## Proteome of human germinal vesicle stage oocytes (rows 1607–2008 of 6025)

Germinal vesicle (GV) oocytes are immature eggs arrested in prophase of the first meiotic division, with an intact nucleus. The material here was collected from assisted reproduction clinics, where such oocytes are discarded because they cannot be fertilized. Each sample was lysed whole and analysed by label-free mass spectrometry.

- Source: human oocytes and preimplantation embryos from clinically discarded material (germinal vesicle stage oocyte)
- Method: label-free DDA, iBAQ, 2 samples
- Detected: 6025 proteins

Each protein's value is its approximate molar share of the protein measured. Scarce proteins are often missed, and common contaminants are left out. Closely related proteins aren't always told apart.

Peroxisomal acyl-coenzyme A oxidase 1 (ACOX1): 24 ppm; Spermatogenesis-associated protein 7 (SPATA7): 24 ppm; Sodium channel and clathrin linker 1 (SCLT1): 24 ppm; Sarcolemmal membrane-associated protein (SLMAP): 24 ppm; U6 snRNA-associated Sm-like protein LSm7 (LSM7): 24 ppm; Apolipoprotein L2 (APOL2): 23 ppm; Protein DPCD (DPCD): 23 ppm; Rab3 GTPase-activating protein non-catalytic subunit (RAB3GAP2): 23 ppm; Ribosomal protein eL42-like (RPL36AL): 23 ppm, detected in 1 of 2.
Nuclear pore complex protein Nup133 (NUP133): 23 ppm; Deoxycytidine kinase (DCK): 23 ppm; Sarcoplasmic/endoplasmic reticulum calcium ATPase 2 (ATP2A2): 23 ppm; Succinyl-CoA:3-ketoacid coenzyme A transferase 1, mitochondrial (OXCT1): 23 ppm; SH3 domain-binding glutamic acid-rich-like protein 2 (SH3BGRL2): 23 ppm; Transmembrane emp24 domain-containing protein 1 (TMED1): 23 ppm; Protein FAM98B (FAM98B): 23 ppm; Tubulin beta chain (TUBB): 23 ppm; WD repeat-containing protein 37 (WDR37): 23 ppm.
Golgi membrane protein 1 (GOLM1): 23 ppm; Centromere protein U (CENPU): 23 ppm; Non-structural maintenance of chromosomes element 1 homolog (NSMCE1): 23 ppm; Cytochrome c oxidase subunit 7A2-like, mitochondrial (COX7A2L): 23 ppm; Peptidyl-prolyl cis-trans isomerase-like 1 (PPIL1): 23 ppm; Microtubule-associated protein 1 light chain 3 beta (MAP1LC3B/MAP1LC3B2): 23 ppm; Proliferation-associated protein 2G4 (PA2G4): 23 ppm; Isobutyryl-CoA dehydrogenase, mitochondrial (ACAD8): 23 ppm; Glutamine--tRNA ligase (QARS1): 23 ppm.
Bcl-2-like protein 10 (BCL2L10): 23 ppm; Complex I assembly factor ACAD9, mitochondrial (ACAD9): 23 ppm; Proteasomal ubiquitin receptor ADRM1 (ADRM1): 23 ppm; Coiled-coil domain-containing protein 22 (CCDC22): 23 ppm; Pyrroline-5-carboxylate reductase 1, mitochondrial (PYCR1): 23 ppm; Guanine nucleotide-binding protein G(I)/G(S)/G(O) subunit gamma-5 (GNG5): 23 ppm; Large ribosomal subunit protein mL41 (MRPL41): 23 ppm; NADH dehydrogenase [ubiquinone] 1 alpha subcomplex subunit 6 (NDUFA6): 23 ppm; Zinc finger BED domain-containing protein 5 (ZBED5): 23 ppm.
WD repeat-containing protein 46 (WDR46): 23 ppm; Trophoblast glycoprotein (TPBG): 23 ppm; Exocyst complex component 3 (EXOC3): 23 ppm; Gamma-tubulin complex component 3 (TUBGCP3): 23 ppm; AP-3 complex subunit beta-1 (AP3B1): 23 ppm; Tetraspanin-9 (TSPAN9): 23 ppm, detected in 1 of 2; Mitochondrial outer membrane protein SLC25A46 (SLC25A46): 23 ppm; Vacuolar protein sorting-associated protein 4A (VPS4A): 23 ppm; Epsin-1 (EPN1): 22 ppm.
Exportin-7 (XPO7): 22 ppm; Syntaxin-3 (STX3): 22 ppm; Vimentin (VIM): 22 ppm; SH3 domain-containing kinase-binding protein 1 (SH3KBP1): 22 ppm; Branched-chain-amino-acid aminotransferase, cytosolic (BCAT1): 22 ppm; Large ribosomal subunit protein uL18m (MRPL18): 22 ppm; MANSC domain-containing protein 1 (MANSC1): 22 ppm, detected in 1 of 2; Large ribosomal subunit protein uL23m (MRPL23): 22 ppm; Prefoldin subunit 3 (VBP1): 22 ppm.
F-box only protein 41 (FBXO41): 22 ppm; Leucine--tRNA ligase, cytoplasmic (LARS1): 22 ppm; Swi5-dependent recombination DNA repair protein 1 homolog (SFR1): 22 ppm; Mitochondrial ornithine transporter 1 (SLC25A15): 22 ppm; Frizzled-5 (FZD5): 22 ppm; Ferry endosomal RAB5 effector complex subunit 3 (FERRY3): 22 ppm; E3 ubiquitin-protein ligase RNF187 (RNF187): 22 ppm; Evolutionarily conserved signaling intermediate in Toll pathway, mitochondrial (ECSIT): 22 ppm; Catenin alpha-1 (CTNNA1): 22 ppm.
Large ribosomal subunit protein mL44 (MRPL44): 22 ppm; Iron-responsive element-binding protein 2 (IREB2): 22 ppm; AP-2 complex subunit mu (AP2M1): 22 ppm; Eukaryotic translation initiation factor 3 subunit D (EIF3D): 22 ppm; Protein archease (ZBTB8OS): 22 ppm; Ras-related protein Rab-19 (RAB19): 22 ppm; Large ribosomal subunit protein uL16m (MRPL16): 22 ppm; Eukaryotic translation initiation factor 4E (EIF4E): 22 ppm, detected in 1 of 2; Ubiquitin-associated protein 2 (UBAP2): 22 ppm.
Mitotic-spindle organizing protein 1 (MZT1): 22 ppm; Small kinetochore-associated protein (KNSTRN): 22 ppm; Late secretory pathway protein AVL9 homolog (AVL9): 22 ppm; tRNA (cytosine(34)-C(5))-methyltransferase, mitochondrial (NSUN3): 22 ppm; NIF3-like protein 1 (NIF3L1): 22 ppm; Dipeptidase 1 (DPEP1): 21 ppm; Zinc finger protein 345 (ZNF345): 21 ppm, detected in 1 of 2; Mitochondrial glutamate carrier 1 (SLC25A22): 21 ppm; N-alpha-acetyltransferase 50 (NAA50): 21 ppm.
Enkurin domain-containing protein 1 (ENKD1): 21 ppm; Deubiquitinase MYSM1 (MYSM1): 21 ppm, detected in 1 of 2; Protein NDRG3 (NDRG3): 21 ppm; Ubiquinone biosynthesis protein COQ9, mitochondrial (COQ9): 21 ppm; Tripeptidyl-peptidase 2 (TPP2): 21 ppm; Eukaryotic translation initiation factor 2 subunit 2 (EIF2S2): 21 ppm; DNA polymerase alpha catalytic subunit (POLA1): 21 ppm; Casein kinase II subunit alpha (CSNK2A1): 21 ppm; Arf-GAP domain and FG repeat-containing protein 1 (AGFG1): 21 ppm.
Nucleotidyltransferase MB21D2 (MB21D2): 21 ppm; Eukaryotic translation initiation factor 3 subunit H (EIF3H): 21 ppm; Gamma-tubulin complex component 2 (TUBGCP2): 21 ppm; ELAV-like protein 2 (ELAVL2/ELAVL4): 21 ppm; Caspase-6 (CASP6): 21 ppm; Sorting nexin-9 (SNX9): 21 ppm; Bifunctional peptidase and (3S)-lysyl hydroxylase JMJD7 (JMJD7): 21 ppm; Histone PARylation factor 1 (HPF1): 21 ppm; F-box/LRR-repeat protein 15 (FBXL15): 21 ppm.
Enoyl-[acyl-carrier-protein] reductase, mitochondrial (MECR): 21 ppm; Neugrin (NGRN): 21 ppm; Ras GTPase-activating protein-binding protein 1 (G3BP1): 21 ppm; Alkyldihydroxyacetonephosphate synthase, peroxisomal (AGPS): 21 ppm; Nucleolysin TIAR (TIAL1): 21 ppm; Thymosin beta-10 (TMSB10): 21 ppm, detected in 1 of 2; Ubiquitin-related modifier 1 (URM1): 21 ppm, detected in 1 of 2; Transmembrane protein 132A (TMEM132A): 21 ppm; Glomulin (GLMN): 21 ppm.
Laminin subunit alpha-1 (LAMA1): 21 ppm; Long-chain-fatty-acid--CoA ligase 4 (ACSL4): 21 ppm; Rab11 family-interacting protein 1 (RAB11FIP1): 21 ppm; N(6)-adenine-specific methyltransferase METTL4 (METTL4): 21 ppm; HIRA-interacting protein 3 (HIRIP3): 21 ppm; Protein Spindly (SPDL1): 21 ppm; 5-hydroxymethyl-dUMP N-hydrolase (DNPH1): 21 ppm; General transcription factor 3C polypeptide 2 (GTF3C2): 21 ppm; Small ribosomal subunit protein mS29 (DAP3): 21 ppm.
Lysyl oxidase homolog 2 (LOXL2): 21 ppm; H/ACA ribonucleoprotein complex subunit 1 (GAR1): 21 ppm; Ribosome quality control complex subunit NEMF (NEMF): 21 ppm; Dihydroxyacetone phosphate acyltransferase (GNPAT): 20 ppm; Vesicle transport protein SEC20 (BNIP1): 20 ppm; KH homology domain-containing protein 4 (KHDC4): 20 ppm; L-2-hydroxyglutarate dehydrogenase, mitochondrial (L2HGDH): 20 ppm; ADP-ribosylation factor GTPase-activating protein 3 (ARFGAP3): 20 ppm; Large ribosomal subunit protein mL46 (MRPL46): 20 ppm.
Eukaryotic translation elongation factor 1 epsilon-1 (EEF1E1): 20 ppm; Protein THEM6 (THEM6): 20 ppm; Aldehyde dehydrogenase family 3 member A2 (ALDH3A2): 20 ppm; Complex I assembly factor TIMMDC1, mitochondrial (TIMMDC1): 20 ppm; KIF-binding protein (KIFBP): 20 ppm; Pyroglutamyl-peptidase 1 (PGPEP1): 20 ppm; Endoplasmic reticulum membrane protein complex subunit 7 (EMC7): 20 ppm; mRNA-capping enzyme (RNGTT): 20 ppm; Citron Rho-interacting kinase (CIT): 20 ppm.
Phosphatidate phosphatase LPIN1 (LPIN1): 20 ppm; Lipase maturation factor 2 (LMF2): 20 ppm; Alpha-protein kinase 3 (ALPK3): 20 ppm; Protein odr-4 homolog (ODR4): 20 ppm; Y-box-binding protein 3 (YBX3): 20 ppm; Voltage-gated monoatomic cation channel TMEM109 (TMEM109): 20 ppm, detected in 1 of 2; Endophilin-A2 (SH3GL1): 20 ppm; Mitochondrial dicarboxylate carrier (SLC25A10): 20 ppm; Epithelial cell adhesion molecule (EPCAM): 20 ppm.
DnaJ homolog subfamily C member 10 (DNAJC10): 20 ppm; AMP deaminase 2 (AMPD2): 20 ppm; 3-oxoacyl-[acyl-carrier-protein] reductase (CBR4): 20 ppm; Creatine kinase U-type, mitochondrial (CKMT1A): 20 ppm; Endosome-associated-trafficking regulator 1 (ENTR1): 20 ppm; Pachytene checkpoint protein 2 homolog (TRIP13): 20 ppm; Probable U3 small nucleolar RNA-associated protein 11 (UTP11): 20 ppm; Eukaryotic translation initiation factor 3 subunit G (EIF3G): 20 ppm; Receptor expression-enhancing protein 4 (REEP4): 20 ppm.
ORC ubiquitin ligase 1 (OBI1): 20 ppm; Metalloreductase STEAP2 (STEAP2): 20 ppm; Alsin (ALS2): 20 ppm; Poly(A)-specific ribonuclease PNLDC1 (PNLDC1): 20 ppm; Eukaryotic translation initiation factor 4 gamma 1 (EIF4G1): 20 ppm; Anoctamin-10 (ANO10): 20 ppm; Secretory carrier-associated membrane protein 1 (SCAMP1): 19 ppm; Plasma alpha-L-fucosidase (FUCA2): 19 ppm; Pleckstrin homology-like domain family B member 1 (PHLDB1): 19 ppm.
Translational activator of cytochrome c oxidase 1 (TACO1): 19 ppm; Histone-binding protein RBBP7 (RBBP7): 19 ppm; ATP-dependent DNA/RNA helicase DHX36 (DHX36): 19 ppm; Lipid scramblase CLPTM1L (CLPTM1L): 19 ppm; Secernin-1 (SCRN1): 19 ppm; Isoamyl acetate-hydrolyzing esterase 1 homolog (IAH1): 19 ppm; Acidic leucine-rich nuclear phosphoprotein 32 family member B (ANP32B): 19 ppm; NADH dehydrogenase [ubiquinone] iron-sulfur protein 7, mitochondrial (NDUFS7): 19 ppm; Spliceosome RNA helicase DDX39B (DDX39B): 19 ppm.
Lysophosphatidylserine lipase ABHD12 (ABHD12): 19 ppm; Cell surface glycoprotein MUC18 (MCAM): 19 ppm; Serine/threonine-protein kinase ULK3 (ULK3): 19 ppm; Protein FAM98A (FAM98A): 19 ppm; NADH dehydrogenase [ubiquinone] iron-sulfur protein 2, mitochondrial (NDUFS2): 19 ppm; Talin-1 (TLN1): 19 ppm; SERPINE1 mRNA-binding protein 1 (SERBP1): 19 ppm; Sorting nexin-27 (SNX27): 19 ppm; Heterogeneous nuclear ribonucleoprotein L (HNRNPL): 19 ppm.
Protein kinase C iota type (PRKCI): 19 ppm; Adaptin ear-binding coat-associated protein 2 (NECAP2): 19 ppm; Cleavage and polyadenylation specificity factor subunit 2 (CPSF2): 19 ppm; Small integral membrane protein 8 (SMIM8): 19 ppm, detected in 1 of 2; Carnitine O-acetyltransferase (CRAT): 19 ppm; SPARC (SPARC): 19 ppm; OCIA domain-containing protein 1 (OCIAD1): 19 ppm; Serine/threonine-protein kinase ATR (ATR): 19 ppm; Chromosome-associated kinesin KIF4A (KIF4A): 19 ppm.
GPI-anchor transamidase component PIGS (PIGS): 19 ppm; Threonylcarbamoyl-AMP synthase (YRDC): 19 ppm; Transmembrane emp24 domain-containing protein 3 (TMED3): 19 ppm; Insulin-like growth factor 2 mRNA-binding protein 2 (IGF2BP2): 19 ppm; Transmembrane protein 214 (TMEM214): 19 ppm; E3 ubiquitin-protein ligase HUWE1 (HUWE1): 19 ppm; Glucose-fructose oxidoreductase domain-containing protein 1 (GFOD1): 19 ppm; Far upstream element-binding protein 3 (FUBP3): 19 ppm; Coronin-1C (CORO1C): 19 ppm.
RNA-binding protein EWS (EWSR1): 18 ppm; Serine/threonine-protein kinase 24 (STK24): 18 ppm, detected in 1 of 2; Zinc finger protein 512 (ZNF512): 18 ppm; AP-3 complex subunit delta-1 (AP3D1): 18 ppm; tRNA (guanine(27)-N(2))-dimethyltransferase (TRMT1L): 18 ppm; Alpha-actinin-1 (ACTN1): 18 ppm; Zinc finger protein basonuclin-2 (BNC2): 18 ppm; Synaptophysin-like protein 1 (SYPL1): 18 ppm; TGF-beta-activated kinase 1 and MAP3K7-binding protein 2 (TAB2): 18 ppm.
Fascin (FSCN1): 18 ppm; Integral membrane protein DGCR2/IDD (DGCR2): 18 ppm; E3 ubiquitin-protein ligase MARCHF6 (MARCHF6): 18 ppm; Acid ceramidase (ASAH1): 18 ppm; Small ribosomal subunit protein mS25 (MRPS25): 18 ppm; GTP-binding protein Rheb (RHEB): 18 ppm; ATP-dependent RNA helicase DHX30 (DHX30): 18 ppm; IQ calmodulin-binding motif-containing protein 1 (IQCB1): 18 ppm; Procollagen galactosyltransferase 1 (COLGALT1): 18 ppm.
Aminopeptidase B (RNPEP): 18 ppm; NADH dehydrogenase [ubiquinone] 1 alpha subcomplex subunit 13 (NDUFA13): 18 ppm; Valine--tRNA ligase (VARS1): 18 ppm; Protein FAM177A1 (FAM177A1): 18 ppm; 2-iminobutanoate/2-iminopropanoate deaminase (RIDA): 18 ppm; Selenoprotein N (SELENON): 18 ppm; NHL repeat-containing protein 2 (NHLRC2): 18 ppm; Cell division cycle 5-like protein (CDC5L): 18 ppm; Crk-like protein (CRKL): 18 ppm.
Coatomer subunit gamma-2 (COPG2): 18 ppm; Cerebral cavernous malformations 2 protein (CCM2): 18 ppm; Protein O-mannose kinase (POMK): 18 ppm; Histone-arginine methyltransferase CARM1 (CARM1): 18 ppm; 2-oxoglutarate dehydrogenase-like, mitochondrial (OGDHL): 18 ppm; V-type proton ATPase subunit S1 (ATP6AP1): 18 ppm; Protein O-glucosyltransferase 3 (POGLUT3): 18 ppm; Ferredoxin-2, mitochondrial (FDX2): 18 ppm; SLIT-ROBO Rho GTPase-activating protein 1 (SRGAP1): 18 ppm.
X-ray repair cross-complementing protein 5 (XRCC5): 18 ppm; Ubiquilin-2 (UBQLN2): 18 ppm, detected in 1 of 2; Tetraspanin-13 (TSPAN13): 18 ppm; Mitochondrial pyruvate carrier 2 (MPC2): 18 ppm; Ribosomal protein S6 kinase alpha-3 (RPS6KA3): 18 ppm; RNA-binding protein with multiple splicing 2 (RBPMS2): 18 ppm; N-acetyllactosaminide beta-1,3-N-acetylglucosaminyltransferase 2 (B3GNT2): 18 ppm, detected in 1 of 2; Endoplasmic reticulum-Golgi intermediate compartment protein 1 (ERGIC1): 18 ppm; Ras-related protein Rab-8B (RAB8B): 18 ppm.
Ankyrin repeat domain-containing protein 18A (ANKRD18A): 18 ppm; Golgi apparatus protein 1 (GLG1): 18 ppm; Serine/threonine-protein kinase VRK2 (VRK2): 18 ppm; Importin subunit alpha-8 (KPNA7): 18 ppm; Reticulon-3 (RTN3): 18 ppm; RNA-binding protein 12B (RBM12B): 18 ppm; Uridine diphosphate glucose pyrophosphatase NUDT14 (NUDT14): 18 ppm; Mitochondrial-processing peptidase subunit beta (PMPCB): 18 ppm; CTP synthase 1 (CTPS1): 18 ppm.
Ubiquitin-like protein 4A (UBL4A): 18 ppm; Serine/threonine-protein phosphatase CPPED1 (CPPED1): 18 ppm; 6-pyruvoyl tetrahydrobiopterin synthase (PTS): 18 ppm; Transformation/transcription domain-associated protein (TRRAP): 18 ppm; Suppressor of cytokine signaling 6 (SOCS6): 18 ppm; Caveolae-associated protein 3 (CAVIN3): 18 ppm, detected in 1 of 2; Src substrate cortactin (CTTN): 18 ppm; Glutamine-dependent NAD(+) synthetase (NADSYN1): 18 ppm; Cytochrome c oxidase assembly factor 3 homolog, mitochondrial (COA3): 17 ppm.
Tyrosine-protein kinase JAK1 (JAK1): 17 ppm; Protein farnesyltransferase/geranylgeranyltransferase type-1 subunit alpha (FNTA): 17 ppm; Threonine synthase-like 1 (THNSL1): 17 ppm; ATP-dependent DNA helicase DDX31 (DDX31): 17 ppm; Adenosine kinase (ADK): 17 ppm; Syntaxin-8 (STX8): 17 ppm; HAUS augmin-like complex subunit 7 (HAUS7): 17 ppm; Inhibitor of nuclear factor kappa-B kinase subunit beta (IKBKB): 17 ppm; Spectrin alpha chain, non-erythrocytic 1 (SPTAN1): 17 ppm.
Polyadenylate-binding protein 1-like (PABPC1L): 17 ppm; Large ribosomal subunit protein bL21m (MRPL21): 17 ppm; ARF GTPase-activating protein GIT2 (GIT2): 17 ppm; U1 small nuclear ribonucleoprotein 70 kDa (SNRNP70): 17 ppm; ATP-dependent RNA helicase DDX19A (DDX19A): 17 ppm; Stromal cell-derived factor 2 (SDF2): 17 ppm, detected in 1 of 2; Eukaryotic translation initiation factor 3 subunit E (EIF3E): 17 ppm; Pleckstrin homology domain-containing family A member 6 (PLEKHA6): 17 ppm; mRNA-decapping enzyme 1B (DCP1B): 17 ppm.
RNA-binding protein FXR2 (FXR2): 17 ppm; Nucleoredoxin (NXN): 17 ppm; AP-1 complex subunit sigma-1A (AP1S1): 17 ppm; DNA-directed RNA polymerases I, II, and III subunit RPABC4 (POLR2K): 17 ppm, detected in 1 of 2; Paxillin (PXN): 17 ppm; Ubiquitin-conjugating enzyme E2 R1 (CDC34): 17 ppm; Ubiquitin-conjugating enzyme E2 Q1 (UBE2Q1): 17 ppm; ERO1-like protein beta (ERO1B): 17 ppm; RWD domain-containing protein 1 (RWDD1): 17 ppm.
NADH dehydrogenase [ubiquinone] 1 beta subcomplex subunit 11, mitochondrial (NDUFB11): 17 ppm; Serine-rich coiled-coil domain-containing protein 2 (CCSER2): 17 ppm; Hsp90 co-chaperone Cdc37-like 1 (CDC37L1): 17 ppm; Radixin (RDX): 17 ppm; AP-3 complex subunit mu-1 (AP3M1): 17 ppm; SWI/SNF-related matrix-associated actin-dependent regulator of chromatin subfamily A member 4 (SMARCA4): 17 ppm; Regulator of nonsense transcripts 1 (UPF1): 17 ppm; Disks large-associated protein 4 (DLGAP4): 17 ppm; Roundabout homolog 1 (ROBO1): 17 ppm.
Phosphatidylinositol-binding clathrin assembly protein (PICALM): 17 ppm; GATA zinc finger domain-containing protein 1 (GATAD1): 17 ppm, detected in 1 of 2; Fatty acyl-CoA reductase 1 (FAR1): 17 ppm; STE20/SPS1-related proline-alanine-rich protein kinase (STK39): 16 ppm; Cyclin-dependent kinase 16 (CDK16): 16 ppm; Mitochondrial chaperone BCS1 (BCS1L): 16 ppm; Translation machinery-associated protein 7 (TMA7): 16 ppm, detected in 1 of 2; Golgi SNAP receptor complex member 2 (GOSR2): 16 ppm; Calponin-3 (CNN3): 16 ppm.
Small ubiquitin-related modifier 1 (SUMO1/SUMO1P1): 16 ppm; ATP-dependent RNA helicase DDX54 (DDX54): 16 ppm; Ankyrin repeat domain-containing protein 39 (ANKRD39): 16 ppm; Protein PALS2 (PALS2): 16 ppm; Heterogeneous nuclear ribonucleoprotein H3 (HNRNPH3): 16 ppm; TAR DNA-binding protein 43 (TARDBP): 16 ppm; Extended synaptotagmin-1 (ESYT1): 16 ppm; NADH dehydrogenase [ubiquinone] 1 beta subcomplex subunit 9 (NDUFB9): 16 ppm; Cold-inducible RNA-binding protein (CIRBP): 16 ppm, detected in 1 of 2.
tRNA (guanine(37)-N(1))-methyltransferase (TRMT5): 16 ppm; Receptor expression-enhancing protein 6 (REEP6): 16 ppm; MICOS complex subunit MIC27 (APOOL): 16 ppm; Mannose-1-phosphate guanylyltransferase regulatory subunit alpha (GMPPA): 16 ppm; Bifunctional epoxide hydrolase 2 (EPHX2): 16 ppm; Synaptotagmin-2 (SYT2): 16 ppm; E3 ubiquitin-protein ligase UBR3 (UBR3): 16 ppm; Protein Wnt-4 (WNT4): 16 ppm, detected in 1 of 2; Large ribosomal subunit protein mL64 (GADD45GIP1): 16 ppm.
Serine dehydratase-like (SDSL): 16 ppm; Inositol monophosphatase 2 (IMPA2): 16 ppm; Proto-oncogene vav (VAV1): 16 ppm; Very low-density lipoprotein receptor (VLDLR): 16 ppm; TGF-beta-activated kinase 1 and MAP3K7-binding protein 1 (TAB1): 16 ppm; Bcl-2-like protein 1 (BCL2L1): 16 ppm; RNA-binding protein FUS (FUS): 16 ppm; Protocadherin Fat 1 (FAT1): 16 ppm; Cyclin-dependent kinase 13 (CDK13): 16 ppm.
Endoplasmic reticulum metallopeptidase 1 (ERMP1): 16 ppm; Phosphorylase b kinase regulatory subunit alpha, liver isoform (PHKA2): 16 ppm; Mitotic checkpoint serine/threonine-protein kinase BUB1 beta (BUB1B): 16 ppm; Reticulophagy regulator 3 (RETREG3): 16 ppm; CCN family member 2 (CCN2): 16 ppm; Golgi resident protein GCP60 (ACBD3): 16 ppm; DDB1- and CUL4-associated factor 8 (DCAF8): 16 ppm; Acyl-CoA synthetase short-chain family member 3, mitochondrial (ACSS3): 16 ppm; Protein DOP1B (DOP1B): 16 ppm.
ATP-dependent RNA helicase A (DHX9): 16 ppm; Prominin-1 (PROM1): 16 ppm; Alpha-endosulfine (ENSA): 16 ppm; 2-aminoethanethiol dioxygenase (ADO): 16 ppm; Nuclear valosin-containing protein-like (NVL): 16 ppm; Chromatin remodeling regulator CECR2 (CECR2): 16 ppm; Small ribosomal subunit protein eS26 (RPS26/RPS26P11): 16 ppm; Guanine nucleotide-binding protein-like 1 (GNL1): 16 ppm; Iron-sulfur clusters transporter ABCB7, mitochondrial (ABCB7): 16 ppm.
Far upstream element-binding protein 1 (FUBP1): 16 ppm; Large ribosomal subunit protein mL39 (MRPL39): 16 ppm; Succinate dehydrogenase [ubiquinone] iron-sulfur subunit, mitochondrial (SDHB): 16 ppm; Beta-2-syntrophin (SNTB2): 16 ppm; GPI-anchor transamidase component PIGU (PIGU): 16 ppm; Tastin (TROAP): 16 ppm; Specifically androgen-regulated gene protein (SARG): 16 ppm; Mechanosensitive cation channel TMEM63B (TMEM63B): 16 ppm; Protein N-lysine methyltransferase METTL21A (METTL21A): 16 ppm.
Huntingtin-interacting protein K (HYPK): 16 ppm, detected in 1 of 2; Coiled-coil domain-containing protein 25 (CCDC25): 16 ppm; DNA replication licensing factor MCM4 (MCM4): 16 ppm; Eukaryotic translation initiation factor 1b (EIF1B): 15 ppm; Ubiquitin-conjugating enzyme E2 T (UBE2T): 15 ppm; Vacuolar protein sorting-associated protein 16 homolog (VPS16): 15 ppm; Ubiquitin domain-containing protein 2 (UBTD2): 15 ppm; ATP-binding cassette sub-family F member 2 (ABCF2): 15 ppm; TBC1 domain family member 1 (TBC1D1): 15 ppm.
Dolichol-phosphate mannosyltransferase subunit 1 (DPM1): 15 ppm; DNA replication licensing factor MCM6 (MCM6): 15 ppm; Exportin-T (XPOT): 15 ppm; ATP-binding cassette sub-family F member 1 (ABCF1): 15 ppm; Origin recognition complex subunit 4 (ORC4): 15 ppm; Centromere protein H (CENPH): 15 ppm; Guanine nucleotide-binding protein-like 3-like protein (GNL3L): 15 ppm, detected in 1 of 2; Zinc finger protein 106 (ZNF106): 15 ppm, detected in 1 of 2; UPF0488 protein C8orf33 (C8orf33): 15 ppm.
Inositol-3-phosphate synthase 1 (ISYNA1): 15 ppm; Serine hydroxymethyltransferase, cytosolic (SHMT1): 15 ppm; LIM domain and actin-binding protein 1 (LIMA1): 15 ppm; Retinal rod rhodopsin-sensitive cGMP 3',5'-cyclic phosphodiesterase subunit delta (PDE6D): 15 ppm; NADH dehydrogenase [ubiquinone] 1 beta subcomplex subunit 5, mitochondrial (NDUFB5): 15 ppm, detected in 1 of 2; LIM domain-containing protein 1 (LIMD1): 15 ppm; Glutamine--fructose-6-phosphate aminotransferase [isomerizing] 1 (GFPT1): 15 ppm; Ras-related protein Rab-5A (RAB5A): 15 ppm; Nucleobindin-1 (NUCB1): 15 ppm.
Plexin domain-containing protein 2 (PLXDC2): 15 ppm; Holocytochrome c-type synthase (HCCS): 15 ppm; Serine/threonine-protein kinase Nek6 (NEK6): 15 ppm, detected in 1 of 2; KH domain-containing, RNA-binding, signal transduction-associated protein 1 (KHDRBS1): 15 ppm; Protein Hook homolog 1 (HOOK1): 15 ppm; Transcriptional coactivator YAP1 (YAP1): 15 ppm; Large ribosomal subunit protein eL34 (RPL34): 15 ppm; Uracil phosphoribosyltransferase homolog (UPRT): 15 ppm; Calcium uniporter protein, mitochondrial (MCU): 15 ppm.
MYND-type zinc finger-containing chromatin reader ZMYND8 (ZMYND8): 15 ppm; Mitotic-spindle organizing protein 2A (MZT2A): 15 ppm; Kelch-like protein 25 (KLHL25): 15 ppm; BAR/IMD domain-containing adapter protein 2-like 1 (BAIAP2L1): 15 ppm; Inositol 1,4,5-trisphosphate-gated calcium channel ITPR1 (ITPR1): 15 ppm; AP-3 complex subunit sigma-2 (AP3S2): 15 ppm.